== ITGA1 Integrin alpha-1, Homo sapiens (entries 1 to 279 of 558) ==

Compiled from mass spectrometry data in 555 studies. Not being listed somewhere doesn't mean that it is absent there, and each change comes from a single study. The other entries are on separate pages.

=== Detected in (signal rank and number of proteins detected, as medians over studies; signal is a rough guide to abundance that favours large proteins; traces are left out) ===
temporal artery [#73 of 4200 (1 study)]
occipital artery [#89 of 4200 (1 study)]
nasal mucosa [#170 of 4000 (1 study)]
mesangial cells [#230 of 6800 (1 study)]
synovial membrane [#230 of 7000 (1 study)]
MRC-5 cells (Homo sapiens with Simian adenovirus Y25 with Severe acute respiratory syndrome coronavirus 2) [#240 of 5900 (1 study)]
thoracic aorta [#270 of 6800 (1 study)]
infrarenal aorta [#200 of 2300 (1 study)]
colon submucosa/wall [#260 of 3000 (1 study)]
bile duct [#320 of 4600 (1 study)]
fibroblasts (Homo sapiens with Murine respirovirus) [#420 of 7300 (1 study)]
HFFF2 cells [#420 of 6700 (1 study)]
glomerulus [#220 of 1600 (6 studies, 120 to 300)]
fibroblasts (Homo sapiens with Human betaherpesvirus 5) [#450 of 6900 (1 study)]
carotid artery [#200 of 1300 (2 studies, 160 to 230)]
pancreatic neuroendocrine neoplasm [#470 of 7000 (1 study)]
carotid atherosclerotic plaque [#310 of 3000 (2 studies, 120 to 500)]
femoral artery [#350 of 3600 (1 study)]
gastric tumor stroma [#230 of 1500 (1 study)]
iPSC-derived cardioids [#410 of 4600 (1 study)]
placental villi [#350 of 3200 (1 study)]
placental villi (Homo sapiens with Zika virus) [#370 of 3200 (1 study)]
coronary artery [#200 of 880 (1 study)]
glomeruli [#260 of 1200 (4 studies, 220 to 280)]
uterosacral ligament [#230 of 870 (1 study)]
decidua [#340 of 1900 (1 study)]
kidney tubules [#560 of 5000 (1 study)]
visceral adipose tissue [#400 of 2300 (3 studies, 370 to 830)]
kidney tubular epithelial cells [#820 of 9200 (1 study)]
MRC-5 cells [#510 of 3600 (2 studies, 220 to 810)]
olfactory mucosa [#500 of 3300 (1 study)]
lentoid bodies [#820 of 8700 (1 study)]
HFFF-TERT fibroblasts (Homo sapiens with Vaccinia virus) [#750 of 6900 (2 studies, 240 to 1300)]
mitral valve [#490 of 3000 (1 study)]
subcutaneous adipose tissue [#500 of 3100 (4 studies, 300 to 770)]
pheochromocytoma cells [#550 of 3600 (1 study)]
proximal tubular epithelial cells [#730 of 6400 (1 study)]
kidney cortex [#630 of 4600 (2 studies, 390 to 860)]
iPSC-derived endothelial cells [#760 of 6700 (1 study)]
muscle-tendon tissue [#510 of 3000 (1 study)]
appendix [#420 of 2000 (1 study)]
meninges [#510 of 2800 (2 studies, 490 to 530)]
umbilical artery [#220 of 500 (1 study)]
adrenal gland [#780 of 6300 (3 studies, 580 to 1400)]
HFFF-TERT fibroblasts [#820 of 6900 (2 studies, 210 to 1400)]
cultured adipocytes [#770 of 6000 (1 study)]
neuroblastoma cells [#280 of 800 (1 study)]
hepatic stellate cells [#800 of 6400 (1 study)]
tumor [#800 of 6200 (1 study)]
HFFF-TERT fibroblasts (Homo sapiens with Human betaherpesvirus 5) [#870 of 7000 (2 studies, 280 to 1500)]
iris [#570 of 2800 (1 study)]
aortic valve [#670 of 3800 (1 study)]
spleen [#620 of 3200 (1 study)]
liver spheroids [#850 of 5900 (1 study)]
colon [#730 of 4400 (7 studies, 380 to 2200)]
NCI-H1568 cells [#950 of 7200 (1 study)]
cancer-associated fibroblasts [#930 of 6700 (2 studies, 850 to 1000)]
metastatic pancreatic ductal adenocarcinoma tumor [#960 of 7000 (1 study)]
osteoblasts [#990 of 7100 (1 study)]
kidney tubulointerstitium [#990 of 6800 (1 study)]
endometrial stromal cells [#430 of 1300 (1 study)]
CHP-212 cells [#540 of 1900 (1 study)]
skull bone marrow [#820 of 4300 (1 study)]
lung [#720 of 3400 (9 studies, middle half 390 to 980)]
MAST109 cells [#1200 of 8700 (1 study)]
meningioma [#580 of 2100 (1 study)]
lung alveoli [#520 of 1700 (1 study)]
fibroblastic foci [#580 of 2000 (2 studies, 470 to 700)]
paraganglioma [#770 of 3500 (1 study)]
breast [#1000 of 5900 (3 studies, 920 to 1700)]
liver [#930 of 4700 (20 studies, middle half 760 to 1100)]
coronary artery smooth muscle cells [#830 of 3600 (2 studies, 620 to 1000)]
Hep3B2.1-7 cells [#1100 of 6600 (1 study)]
arterial media [#360 of 670 (1 study)]
SK-N-SH cells (Homo sapiens with Severe acute respiratory syndrome coronavirus 2) [#940 of 4600 (1 study)]
placenta barrier model [#1200 of 7000 (1 study)]
skull [#940 of 4200 (2 studies, 480 to 1400)]
left atrium [#1100 of 5300 (1 study)]
pancreatic tumor [#1100 of 5100 (4 studies, 530 to 1500)]
pancreas [#1100 of 5400 (4 studies, 180 to 3900)]
fibroblasts [#1200 of 6800 (5 studies, 240 to 2100)]
amniotic fluid [#630 of 1700 (2 studies, 520 to 740)]
Huh7 cells [#1300 of 7500 (8 studies, middle half 1100 to 1900)]
pleura [#1200 of 5500 (1 study)]
kidney [#870 of 3100 (8 studies, middle half 670 to 1000)]
mural thrombus [#660 of 1700 (1 study)]
urinary bladder [#1100 of 4600 (1 study)]
primary hepatocytes [#1100 of 4900 (3 studies, 980 to 1200)]
KCNR cells [#1500 of 8700 (1 study)]
seminal vesicle [#700 of 1800 (1 study)]
thyroid gland [#1100 of 4100 (2 studies, 1000 to 1100)]
feces [#410 of 610 (1 study)]
pancreatic tumor stroma [#720 of 1900 (1 study)]
Huh7 cells (Homo sapiens with SARS coronavirus) [#1300 of 6500 (1 study)]
craniopharyngioma [#1000 of 3600 (1 study)]
choroid plexus organoids [#1300 of 6300 (1 study)]
Huh7 cells (Homo sapiens with MERS coronavirus) [#1400 of 6900 (1 study)]
bile [#770 of 2000 (2 studies, 590 to 950)]
hepatocytes [#1000 of 3500 (7 studies, 750 to 1600)]
prostate [#890 of 2500 (4 studies, 370 to 3800)]
iPSC-derived macrophages [#1700 of 9100 (1 study)]
LM2 cells [#1500 of 7400 (1 study)]
thyroid [#790 of 1900 (1 study)]
A549-ACE2 cells [#1400 of 6300 (1 study)]
colon mucosa [#1100 of 3700 (4 studies, 650 to 1600)]
OCI-AML3 cells [#1200 of 4300 (1 study)]
LM3 cells [#1300 of 5300 (1 study)]
liver metastasis [#1500 of 7000 (1 study)]
right atrium [#1400 of 5200 (2 studies, 1300 to 1400)]
heart left ventricle [#1500 of 6800 (2 studies, 1300 to 1700)]
lung tumor [#1300 of 4700 (5 studies, 1100 to 2300)]
dermal fibroblasts [#1400 of 5300 (10 studies, middle half 1000 to 1600)]
A549-ACE2 cells (Homo sapiens with Severe acute respiratory syndrome coronavirus 2) [#1500 of 6300 (1 study)]
dermal microvascular endothelial cells [#1600 of 6500 (1 study)]
BE(2)-C cells [#1700 of 7400 (1 study)]
HK-2 cells (Homo sapiens with Severe acute respiratory syndrome coronavirus 2) [#1300 of 4300 (1 study)]
medulloblastoma tumor [#1800 of 8300 (1 study)]
CD8+ T cell clones [#1100 of 2800 (1 study)]
pancreatic stroma [#900 of 2000 (1 study)]
kidney organoids [#1300 of 4200 (1 study)]
cholangiocytes [#1700 of 7500 (1 study)]
cytotrophoblast progenitor cells [#1100 of 2900 (1 study)]
MD55A3 cells [#1800 of 7700 (1 study)]
hepatocyte spheroids [#1200 of 3200 (3 studies, 1100 to 1200)]
esophagus [#1600 of 5800 (3 studies, 1300 to 2200)]
melanoma [#1800 of 7300 (1 study)]
colorectal tumor [#1300 of 4000 (5 studies, 1200 to 1900)]
left ventricle myocardium [#1100 of 2700 (2 studies, 670 to 1500)]
dermis [#1100 of 2500 (2 studies, 720 to 1400)]
granulosa cells [#1400 of 4000 (4 studies, 1200 to 2600)]
trigeminal ganglion [#1000 of 2300 (1 study)]
bone marrow mesenchymal stromal cells [#1600 of 4800 (2 studies, 1100 to 2000)]
vertebra [#1700 of 5700 (1 study)]
BJ fibroblasts [#1100 of 2500 (1 study)]
pancreatic islets [#1500 of 4700 (3 studies, 1200 to 2800)]
valve interstitial cells [#2000 of 7600 (1 study)]
medulloblastoma [#2000 of 7700 (2 studies, 1800 to 2200)]
Burkitt lymphoma tumor [#1600 of 4900 (1 study)]
cervical squamous cell carcinoma cells [#1800 of 6300 (1 study)]
placenta [#1000 of 2000 (2 studies, 620 to 1400)]
intestine [#1100 of 2400 (2 studies, 870 to 1400)]
osteosarcoma cells [#2000 of 7100 (1 study)]
prefrontal cortex [#2200 of 8500 (1 study)]
mature scar [#880 of 1400 (1 study)]
DKFZ-BT66 cells [#1800 of 5700 (1 study)]
SH-SY5Y cells [#2000 of 7500 (13 studies, middle half 1800 to 2500)]
left ventricle [#1700 of 5000 (5 studies, 1300 to 2800)]
pelvis [#1700 of 5400 (1 study)]
hTERT-BJ-5ta fibroblasts [#1100 of 2300 (1 study)]
articular chondrocytes [#2000 of 7200 (1 study)]
myocardium [#1300 of 2800 (1 study)]
SK-OV-3 cells [#1700 of 4800 (1 study)]
differentiated SH-SY5Y cells [#880 of 1300 (1 study)]
glioblastoma [#2200 of 8300 (2 studies)]
breast tumor [#1900 of 5800 (2 studies, 1500 to 2200)]
adipose-derived stem cells [#1400 of 3100 (1 study)]
exocrine pancreas parenchyma [#1200 of 2500 (1 study)]
proximal colon [#980 of 1600 (1 study)]
A549 cells (Homo sapiens with Influenza A virus) [#2300 of 8600 (1 study)]
Mast97 cells [#2300 of 8700 (1 study)]
NBL-S cells [#1600 of 3900 (1 study)]
HFF-1 cells [#2100 of 7200 (2 studies, 2100 to 2200)]
distal colon [#1000 of 1600 (1 study)]
KGN cells [#1600 of 4100 (3 studies, 660 to 1900)]
myotubes [#1300 of 2500 (1 study)]
1BR3-hTERT cells [#2200 of 7400 (1 study)]
skin [#1700 of 4200 (6 studies, 1200 to 3600)]
skin fibroblasts [#1600 of 4100 (8 studies, middle half 1200 to 1800)]
exocrine pancreas [#2100 of 6700 (1 study)]
synovial fibroblasts [#2000 of 6000 (1 study)]
trophectoderm stem cells [#1400 of 3000 (1 study)]
hepatocyte-like cells [#1500 of 3300 (1 study)]
HFF cells infected with parasites (Toxoplasma gondii with Homo sapiens) [#1700 of 4000 (1 study)]
HepaRG cells [#1300 of 2200 (3 studies, 1000 to 1300)]
WI-38 cells [#1400 of 2500 (1 study)]
frontal cortex [#1700 of 4100 (1 study)]
SK-N-SH cells [#1600 of 3300 (1 study)]
head and neck squamous cell carcinoma tumor [#2600 of 9200 (1 study)]
ARPE-19 cells [#2200 of 6600 (2 studies, 1800 to 2600)]
adrenal medulla [#1400 of 2400 (1 study)]
bone marrow stromal stem cells [#1700 of 3700 (1 study)]
iPSC-derived cardiomyocytes [#2200 of 6500 (3 studies, 730 to 7000)]
foreskin fibroblasts [#1900 of 4900 (2 studies, 1600 to 2300)]
BJ-5ta cells [#2300 of 6400 (1 study)]
ovary [#1700 of 3600 (2 studies, 1500 to 1900)]
heart [#1800 of 4200 (1 study)]
pelvis bone marrow [#2100 of 5500 (1 study)]
HFF-1 cells (Homo sapiens with Human betaherpesvirus 5) [#2000 of 5100 (1 study)]
SK-N-BE(2) cells [#2500 of 7600 (1 study)]
HFFF-TERT fibroblasts (Homo sapiens with human cytomegalovirus) [#2200 of 5800 (1 study)]
SaOS-2 cells [#2100 of 5400 (2 studies, 1400 to 2800)]
SNU-423 cells [#2400 of 6600 (1 study)]
SK-N-SH cells (Homo sapiens with Japanese encephalitis virus) [#1600 of 3200 (1 study)]
SK-N-SH cells (Homo sapiens with West Nile virus) [#1700 of 3200 (1 study)]
tumor pericytes [#2200 of 5600 (1 study)]
mesenchymal stem cells [#1800 of 3300 (3 studies, 580 to 3500)]
MO3.13 cells [#1700 of 3200 (1 study)]
ileum [#1800 of 3500 (1 study)]
IMR-90 cells [#2700 of 7500 (1 study)]
bone marrow mesenchymal stem cells [#2600 of 7100 (1 study)]
A-498 cells [#2700 of 7400 (1 study)]
NLF cells [#1900 of 3600 (1 study)]
HFFF2 cells (Homo sapiens with Human betaherpesvirus 5) [#2600 of 6800 (1 study)]
sonicate fluid [#1700 of 2700 (1 study)]
interventricular septum [#2400 of 5400 (1 study)]
A375R cells [#2400 of 5600 (1 study)]
C3A cells [#1900 of 3400 (1 study)]
cardiac fibroblasts [#2000 of 3900 (1 study)]
urine [#1600 of 2300 (1 study)]
SW480 cells [#3000 of 8200 (4 studies, 1600 to 3800)]
skeletal muscle [#2100 of 4200 (3 studies, 1800 to 2800)]
soleus muscle [#2200 of 4700 (2 studies, 1500 to 3000)]
DKFZ-BT40 cells [#2500 of 5600 (1 study)]
MCF10A cells [#2800 of 7200 (3 studies, 1900 to 4400)]
SK-MEL-28 cells [#3400 of 11000 (1 study)]
lung adenocarcinoma cells [#2800 of 7100 (2 studies, 2400 to 3200)]
HT-29 cells [#3200 of 9100 (3 studies, 2900 to 3400)]
pancreatic cancer cell lines [#2000 of 3500 (1 study)]
colorectal adenoma [#2400 of 5200 (2 studies, 2100 to 2800)]
Huh7 cells (Homo sapiens with Severe acute respiratory syndrome coronavirus 2) [#3000 of 7600 (1 study)]
olfactory neuroepithelial cells [#1900 of 2900 (1 study)]
LS180 cells [#3600 of 11000 (1 study)]
pancreatic tumor epithelium [#1900 of 3200 (1 study)]
vertebra bone marrow [#2500 of 5400 (1 study)]
white matter [#2500 of 5200 (2 studies, 1900 to 3100)]
olfactory bulb [#2000 of 3300 (1 study)]
astrocytes (Homo sapiens with Severe acute respiratory syndrome coronavirus 2) [#2600 of 5600 (1 study)]
ovarian carcinoma [#2300 of 4400 (1 study)]
astrocytes (Homo sapiens with Human immunodeficiency virus 1 with Severe acute respiratory syndrome coronavirus 2) [#2600 of 5600 (1 study)]
colon goblet cells [#2900 of 6800 (1 study)]
HepG2 cells [#2900 of 6700 (17 studies, middle half 2000 to 3300)]
right atrial appendage [#2200 of 3900 (1 study)]
MEL202 R625G-DEG cells [#3100 of 7900 (1 study)]
K029A cells [#2800 of 6300 (1 study)]
NCI-H1650 cells [#2100 of 3300 (1 study)]
LX-2 cells [#3000 of 7300 (2 studies, 2200 to 3900)]
HLE-B3 cells [#2400 of 4600 (1 study)]
Hs 578T cells [#2800 of 5800 (1 study)]
SW620 cells [#3300 of 7900 (1 study)]
EGI-1 cells [#2800 of 5800 (1 study)]
cardiac organoids [#2700 of 5100 (2 studies, 1500 to 3900)]
dermal lymphatic endothelial cells [#2600 of 4600 (1 study)]
testis [#2800 of 5700 (1 study)]
3D bone model [#2200 of 3300 (1 study)]
H4 cells [#2700 of 5100 (1 study)]
A375 cells [#3000 of 6200 (9 studies, middle half 1400 to 3800)]
iPSC-derived podocytes [#2200 of 3400 (1 study)]
ovarian tumor [#3300 of 7300 (3 studies, 1100 to 3500)]
astrocytes [#2900 of 5600 (1 study)]
cerebral cortex [#3100 of 6100 (2 studies, 2900 to 3300)]
iPSC-derived myoblasts [#3000 of 5700 (1 study)]
rectal cancer [#2500 of 4000 (1 study)]
PC-3 cells [#3400 of 6900 (5 studies, 1500 to 4100)]
SU.86.86 cells [#3700 of 7900 (1 study)]
fibroblasts (Homo sapiens with human cytomegalovirus) [#3400 of 6600 (1 study)]
SK-N-BE(2)-C cells [#2900 of 4700 (1 study)]
patient-derived tumoroids [#3400 of 6600 (1 study)]
meibomian gland carcinoma cells [#2600 of 3800 (1 study)]
MDA-MB-231 cells [#3500 of 6400 (8 studies, middle half 2200 to 4000)]
embryonic stem cells [#4200 of 9300 (2 studies, 3600 to 4800)]
T cells [#3100 of 5100 (1 study)]
pericytes (Homo sapiens with Severe acute respiratory syndrome coronavirus 2) [#3500 of 6500 (1 study)]
D283 Med cells [#4300 of 9600 (1 study)]
Huh1 cells [#3400 of 5900 (2 studies, 2500 to 4300)]
WM239A cells [#3800 of 7200 (1 study)]
AC16 cells (Homo sapiens with Severe acute respiratory syndrome coronavirus 2) [#3000 of 4400 (1 study)]
LPS141 cells [#3600 of 6600 (1 study)]
entorhinal cortex [#3100 of 4800 (1 study)]
renal proximal tubular epithelial cells [#4000 of 7500 (1 study)]
22Rv1 cells [#3200 of 5100 (1 study)]
high-grade glioma [#3100 of 4600 (1 study)]
renal proximal tubular epithelial cells (Homo sapiens with BK polyomavirus) [#4000 of 7500 (1 study)]
pericytes (Homo sapiens with Human immunodeficiency virus 1 with Severe acute respiratory syndrome coronavirus 2) [#3700 of 6500 (1 study)]
aortic smooth muscle cells [#3300 of 5300 (1 study)]
NB1 cells [#4200 of 8300 (2 studies, 4200 to 4300)]
lung microvascular endothelial cells [#3200 of 4600 (1 study)]
hippocampus [#3400 of 5300 (1 study)]
VL-17A cells [#3700 of 6100 (1 study)]
QBI-293 cells [#3900 of 7000 (1 study)]